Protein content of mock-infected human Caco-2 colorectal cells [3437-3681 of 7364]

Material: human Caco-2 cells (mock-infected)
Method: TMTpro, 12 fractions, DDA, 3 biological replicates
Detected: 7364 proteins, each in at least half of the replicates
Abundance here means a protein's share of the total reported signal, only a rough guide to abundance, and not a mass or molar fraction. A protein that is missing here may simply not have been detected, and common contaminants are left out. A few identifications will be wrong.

FH1/FH2 domain-containing protein 1 (FHOD1): 28 ppm; LINE-1 retrotransposable element ORF1 protein (L1RE1): 28 ppm; Probable E3 ubiquitin-protein ligase IRF2BPL (IRF2BPL): 28 ppm; Elongin-A (ELOA): 28 ppm; Coiled-coil domain-containing protein 12 (CCDC12): 28 ppm; Exocyst complex component 8 (EXOC8): 28 ppm; Putative E3 ubiquitin-protein ligase UBR7 (UBR7): 28 ppm; Conserved oligomeric Golgi complex subunit 5 (COG5): 28 ppm; F-box-like/WD repeat-containing protein TBL1X (TBL1X): 28 ppm; Receptor-interacting serine/threonine-protein kinase 1 (RIPK1): 28 ppm; Protein 4.1 (EPB41): 28 ppm; Rootletin (CROCC): 28 ppm; GMP reductase 2 (GMPR2): 28 ppm; Acid sphingomyelinase-like phosphodiesterase 3b (SMPDL3B): 28 ppm; Pre-mRNA-splicing regulator WTAP (WTAP): 28 ppm.
Neutrophil gelatinase-associated lipocalin (LCN2): 28 ppm; Protein GPR108 (GPR108): 28 ppm; Interferon regulatory factor 3 (IRF3): 28 ppm; E3 ubiquitin-protein ligase UBR2 (UBR2): 28 ppm; Charged multivesicular body protein 4a (CHMP4A): 28 ppm; Lysosomal acid lipase/cholesteryl ester hydrolase (LIPA): 28 ppm; Fibronectin type-III domain-containing protein 3A (FNDC3A): 28 ppm; CTP synthase 2 (CTPS2): 28 ppm; Protein RER1 (RER1): 28 ppm; Lariat debranching enzyme (DBR1): 28 ppm; RNA-binding protein 5 (RBM5): 28 ppm; Zinc finger MYM-type protein 2 (ZMYM2): 28 ppm; ADP-ribosylation factor-binding protein GGA1 (GGA1): 28 ppm; Beta-1-syntrophin (SNTB1): 28 ppm; Ketosamine-3-kinase (FN3KRP): 28 ppm.
COP9 signalosome complex subunit 8 (COPS8): 28 ppm; Acyl-coenzyme A thioesterase 8 (ACOT8): 28 ppm; Autophagy-related protein 16-1 (ATG16L1): 28 ppm; Nuclear transcription factor Y subunit gamma (NFYC): 28 ppm; Pleckstrin homology-like domain family A member 1 (PHLDA1): 28 ppm; Ubiquitin-conjugating enzyme E2 T (UBE2T): 28 ppm; 5'-3' exoribonuclease 1 (XRN1): 28 ppm; 3-oxoacyl-[acyl-carrier-protein] synthase, mitochondrial (OXSM): 28 ppm; BUB3-interacting and GLEBS motif-containing protein ZNF207 (ZNF207): 27 ppm; DNA-directed RNA polymerase III subunit RPC1 (POLR3A): 27 ppm; Zinc finger CCHC-type and RNA-binding motif-containing protein 1 (ZCRB1): 27 ppm; Ragulator complex protein LAMTOR2 (LAMTOR2): 27 ppm; Hepatocyte nuclear factor 4-alpha (HNF4A): 27 ppm; Transforming acidic coiled-coil-containing protein 3 (TACC3): 27 ppm; Alpha-1,2-mannosyltransferase ALG9 (ALG9): 27 ppm.
V-type proton ATPase subunit D (ATP6V1D): 27 ppm; Vesicle transport protein SEC20 (BNIP1): 27 ppm; Insulin-like growth factor 1 receptor (IGF1R): 27 ppm; Coiled-coil domain-containing protein 137 (CCDC137): 27 ppm; Antigen peptide transporter 1 (TAP1): 27 ppm; Vesicle transport protein USE1 (USE1): 27 ppm; Isobutyryl-CoA dehydrogenase, mitochondrial (ACAD8): 27 ppm; [Pyruvate dehydrogenase [acetyl-transferring]]-phosphatase 1, mitochondrial (PDP1): 27 ppm; Integrator complex subunit 9 (INTS9): 27 ppm; Mitochondrial import receptor subunit TOM22 homolog (TOMM22): 27 ppm; Torsin-1B (TOR1B): 27 ppm; Diacylglycerol lipase-beta (DAGLB): 27 ppm; Regulator of nonsense transcripts 2 (UPF2): 27 ppm; Neuron navigator 2 (NAV2): 27 ppm; Interferon-induced GTP-binding protein Mx1 (MX1): 27 ppm.
Myosin regulatory light polypeptide 9 (MYL9): 27 ppm; SUZ RNA-binding domain-containing (SZRD1): 27 ppm; Proteasomal ATPase-associated factor 1 (PAAF1): 27 ppm; Peroxisomal membrane protein 4 (PXMP4): 27 ppm; ATP-binding cassette sub-family C member 4 (ABCC4): 27 ppm; Protein FRG1 (FRG1): 27 ppm; Mth938 domain-containing protein (AAMDC): 27 ppm; NADH dehydrogenase [ubiquinone] 1 beta subcomplex subunit 7 (NDUFB7): 27 ppm; Metal transporter CNNM4 (CNNM4): 27 ppm; Protein Hook homolog 2 (HOOK2): 27 ppm; Mediator of RNA polymerase II transcription subunit 23 (MED23): 27 ppm; RISC-loading complex subunit TARBP2 (TARBP2): 27 ppm; Gigaxonin (GAN): 27 ppm; ER membrane protein complex subunit 2 (EMC2): 27 ppm; Ribose-5-phosphate isomerase (RPIA): 27 ppm.
Translation initiation factor IF-2, mitochondrial (MTIF2): 27 ppm; Elongation factor-like GTPase 1 (EFL1): 27 ppm; Protein GOLM2 (GOLM2): 27 ppm; Calcium uptake protein 2, mitochondrial (MICU2): 27 ppm; CCR4-NOT transcription complex subunit 3 (CNOT3): 27 ppm; Maspardin (SPG21): 27 ppm; Homer protein homolog 1 (HOMER1): 27 ppm; Serine/threonine-protein kinase TAO3 (TAOK3): 27 ppm; DNA-directed RNA polymerase I subunit RPA34 (POLR1G): 27 ppm; Dynactin subunit 3 (DCTN3): 27 ppm; CDKN2A-interacting protein (CDKN2AIP): 27 ppm; Probable phospholipid-transporting ATPase IIA (ATP9A): 27 ppm; Box C/D snoRNA protein 1 (ZNHIT6): 27 ppm; Type-1 angiotensin II receptor-associated protein (AGTRAP): 27 ppm; 2-aminoethanethiol dioxygenase (ADO): 27 ppm.
Queuosine 5'-phosphate N-glycosylase/hydrolase (QNG1): 27 ppm; TATA-binding protein-associated factor 172 (BTAF1): 27 ppm; DnaJ homolog subfamily C member 17 (DNAJC17): 27 ppm; Carnitine O-acetyltransferase (CRAT): 27 ppm; Transmembrane protein 87A (TMEM87A): 27 ppm; Endonuclease domain-containing 1 protein (ENDOD1): 27 ppm; Putative ATP-dependent RNA helicase DHX57 (DHX57): 26 ppm; Beta-glucuronidase (GUSB): 26 ppm; Caspase-6 (CASP6): 26 ppm; Plasminogen receptor (KT) (PLGRKT): 26 ppm; Cytosolic Fe-S cluster assembly factor NUBP2 (NUBP2): 26 ppm; Leucine-rich repeat-containing protein 20 (LRRC20): 26 ppm; Pre-mRNA cleavage complex 2 protein Pcf11 (PCF11): 26 ppm; Mitochondrial ornithine transporter 1 (SLC25A15): 26 ppm; Vesicle transport protein GOT1B (GOLT1B): 26 ppm.
Uncharacterized protein KIAA1671 (KIAA1671): 26 ppm; MICOS complex subunit MIC27 (APOOL): 26 ppm; Signal peptide peptidase-like 2A (SPPL2A): 26 ppm; Lysophosphatidic acid phosphatase type 6 (ACP6): 26 ppm; Zinc finger protein 609 (ZNF609): 26 ppm; Iron-sulfur clusters transporter ABCB7, mitochondrial (ABCB7): 26 ppm; 2-oxoisovalerate dehydrogenase subunit beta, mitochondrial (BCKDHB): 26 ppm; Serine beta-lactamase-like protein LACTB, mitochondrial (LACTB): 26 ppm; DNA replication complex GINS protein PSF1 (GINS1): 26 ppm; Rho guanine nucleotide exchange factor 7 (ARHGEF7): 26 ppm; Integrator complex subunit 12 (INTS12): 26 ppm; Nesprin-1 (SYNE1): 26 ppm; EH domain-binding protein 1-like protein 1 (EHBP1L1): 26 ppm; ATP-dependent RNA helicase DDX51 (DDX51): 26 ppm; AT-rich interactive domain-containing protein 5B (ARID5B): 26 ppm.
GRIP1-associated protein 1 (GRIPAP1): 26 ppm; Mucin-5AC (MUC5AC): 26 ppm; Methylthioribose-1-phosphate isomerase (MRI1): 26 ppm; Ras-related protein R-Ras (RRAS): 26 ppm; Core histone macro-H2A.2 (MACROH2A2): 26 ppm; Serine/threonine-protein kinase SMG1 (SMG1): 26 ppm; Centrosomal protein of 131 kDa (CEP131): 26 ppm; Cathepsin L2 (CTSV): 26 ppm; Bifunctional arginine demethylase and lysyl-hydroxylase JMJD6 (JMJD6): 26 ppm; DNA replication complex GINS protein PSF2 (GINS2): 26 ppm; Acyl-CoA (8-3)-desaturase (FADS1): 26 ppm; FK506-binding protein 15 (FKBP15): 26 ppm; Signal transducer and activator of transcription 5B (STAT5B): 26 ppm; Phosphatidylinositol 4-phosphate 5-kinase type-1 alpha (PIP5K1A): 26 ppm; U6 snRNA-associated Sm-like protein LSm8 (LSM8): 26 ppm.
Genetic suppressor element 1 (GSE1): 26 ppm; Ras-related GTP-binding protein C (RRAGC): 26 ppm; SWI/SNF-related matrix-associated actin-dependent regulator of chromatin subfamily A member 2 (SMARCA2): 26 ppm; Synergin gamma (SYNRG): 26 ppm; Something about silencing protein 10 (UTP3): 26 ppm; ADP-ribose pyrophosphatase, mitochondrial (NUDT9): 26 ppm; Tetratricopeptide repeat protein 9C (TTC9C): 26 ppm; Cystine/glutamate transporter (SLC7A11): 26 ppm; DNA primase large subunit (PRIM2): 26 ppm; Transmembrane protein 192 (TMEM192): 26 ppm; Arginyl-tRNA--protein transferase 1 (ATE1): 26 ppm; Sperm-associated antigen 7 (SPAG7): 25 ppm; Nucleoporin NUP35 (NUP35): 25 ppm; Sodium-dependent phosphate transport protein 2B (SLC34A2): 25 ppm; BRISC and BRCA1-A complex member 2 (BABAM2): 25 ppm.
Protein phosphatase 1A (PPM1A): 25 ppm; Integrator complex subunit 4 (INTS4): 25 ppm; Histone acetyltransferase KAT8 (KAT8): 25 ppm; Nucleolar protein 8 (NOL8): 25 ppm; Ribosome quality control complex subunit TCF25 (TCF25): 25 ppm; BolA-like protein 3 (BOLA3): 25 ppm; Kinetochore protein Nuf2 (NUF2): 25 ppm; Transcription factor AP-2 gamma (TFAP2C): 25 ppm; Ubiquitin-conjugating enzyme E2 variant 3 (UEVLD): 25 ppm; Polyglutamine-binding protein 1 (PQBP1): 25 ppm; Protein SPT2 homolog (SPTY2D1): 25 ppm; ADP-ribosylation factor-like protein 5B (ARL5B): 25 ppm; NLR family CARD domain-containing protein 4 (NLRC4): 25 ppm; 40S small subunit processome assembly factor 1 (FSAF1): 25 ppm; Tetratricopeptide repeat protein 38 (TTC38): 25 ppm.
55 kDa erythrocyte membrane protein (MPP1): 25 ppm; HLA class I histocompatibility antigen, A alpha chain (HLA-A): 25 ppm; Kinase suppressor of Ras 1 (KSR1): 25 ppm; Gasdermin-D (GSDMD): 25 ppm; Mitofusin-1 (MFN1): 25 ppm; Semaphorin-7A (SEMA7A): 25 ppm; Transcription initiation factor IIA subunit 2 (GTF2A2): 25 ppm; Aurora kinase B (AURKB): 25 ppm; Cysteine and glycine-rich protein 2 (CSRP2): 25 ppm; Guanine nucleotide exchange factor VAV2 (VAV2): 25 ppm; Polypeptide N-acetylgalactosaminyltransferase 5 (GALNT5): 25 ppm; Catenin alpha-2 (CTNNA2): 25 ppm; 5-formyltetrahydrofolate cyclo-ligase (MTHFS): 25 ppm; Ubiquitin carboxyl-terminal hydrolase 13 (USP13): 25 ppm; Kinesin light chain 2 (KLC2): 25 ppm.
Exocyst complex component 6 (EXOC6): 25 ppm; UDP-glucuronic acid decarboxylase 1 (UXS1): 25 ppm; HLA class I histocompatibility antigen, C alpha chain (HLA-C): 25 ppm; E3 ubiquitin-protein ligase TRIM33 (TRIM33): 25 ppm; Myotubularin-related protein 12 (MTMR12): 25 ppm; Reticulophagy regulator 3 (RETREG3): 25 ppm; Selenoprotein F (SELENOF): 25 ppm; E3 ubiquitin-protein ligase RNF13 (RNF13): 25 ppm; Syntaxin-6 (STX6): 25 ppm; GPI-anchor transamidase component GPAA1 (GPAA1): 25 ppm; DNA-directed RNA polymerase II subunit RPB7 (POLR2G): 25 ppm; Large ribosomal subunit protein mL50 (MRPL50): 25 ppm; Large ribosomal subunit protein bL20m (MRPL20): 25 ppm; Zinc finger FYVE domain-containing protein 21 (ZFYVE21): 25 ppm; Large ribosomal subunit protein uL2m (MRPL2): 25 ppm.
DNA-directed RNA polymerases I, II, and III subunit RPABC4 (POLR2K): 25 ppm; Calpain-5 (CAPN5): 25 ppm; ADP-ribosylation factor-like protein 2 (ARL2): 24 ppm; ATP synthase mitochondrial F1 complex assembly factor 1 (ATPAF1): 24 ppm; Collagen alpha-1(XII) chain (COL12A1): 24 ppm; Uncharacterized protein C2orf72 (C2orf72): 24 ppm; Diacylglycerol O-acyltransferase 1 (DGAT1): 24 ppm; Putative divalent cation/proton antiporter TMEM165 (TMEM165): 24 ppm; Ras-associated and pleckstrin homology domains-containing protein 1 (RAPH1): 24 ppm; Lysophospholipase-like protein 1 (LYPLAL1): 24 ppm; Sorting nexin-4 (SNX4): 24 ppm; Nucleoporin NDC1 (NDC1): 24 ppm; Choline kinase alpha (CHKA): 24 ppm; Cytokine receptor-like factor 3 (CRLF3): 24 ppm; Bifunctional UDP-N-acetylglucosamine 2-epimerase/N-acetylmannosamine kinase (GNE): 24 ppm.
Fas apoptotic inhibitory molecule 1 (FAIM): 24 ppm; UPF0488 protein C8orf33 (C8orf33): 24 ppm; BRI3-binding protein (BRI3BP): 24 ppm; Uncharacterized protein KIAA2013 (KIAA2013): 24 ppm; Short-chain specific acyl-CoA dehydrogenase, mitochondrial (ACADS): 24 ppm; Craniofacial development protein 1 (CFDP1): 24 ppm; Coiled-coil and C2 domain-containing protein 1B (CC2D1B): 24 ppm; Transcriptional regulator QRICH1 (QRICH1): 24 ppm; Chromodomain-helicase-DNA-binding protein 1-like (CHD1L): 24 ppm; Kinetochore-associated protein NSL1 homolog (NSL1): 24 ppm; Ferritin heavy chain (FTH1): 24 ppm; RUN and FYVE domain-containing protein 1 (RUFY1): 24 ppm; Syntaxin-4 (STX4): 24 ppm; Nuclear receptor corepressor 1 (NCOR1): 24 ppm; Tissue alpha-L-fucosidase (FUCA1): 24 ppm.
Chromatin assembly factor 1 subunit B (CHAF1B): 24 ppm; Kinesin-like protein KIF3A (KIF3A): 24 ppm; High mobility group protein 20A (HMG20A): 24 ppm; Dehydrogenase/reductase SDR family member 13 (DHRS13): 24 ppm; Cyclin-dependent kinase 9 (CDK9): 24 ppm; Grainyhead-like protein 2 homolog (GRHL2): 24 ppm; E3 ubiquitin-protein ligase LRSAM1 (LRSAM1): 24 ppm; Atypical kinase COQ8B, mitochondrial (COQ8B): 24 ppm; Programmed cell death protein 2-like (PDCD2L): 24 ppm; Torsin-1A (TOR1A): 24 ppm; FYVE, RhoGEF and PH domain-containing protein 4 (FGD4): 24 ppm; Hydroxyacylglutathione hydrolase, mitochondrial (HAGH): 24 ppm; Neurobeachin-like protein 2 (NBEAL2): 24 ppm; Transcription elongation factor SPT4 (SUPT4H1): 23 ppm; Cell surface glycoprotein MUC18 (MCAM): 23 ppm.
Exonuclease 3'-5' domain-containing protein 2 (EXD2): 23 ppm; Deoxycytidylate deaminase (DCTD): 23 ppm; RNA-binding protein FXR2 (FXR2): 23 ppm; Phospholipid-transporting ATPase IF (ATP11B): 23 ppm; Dual specificity protein kinase TTK (TTK): 23 ppm.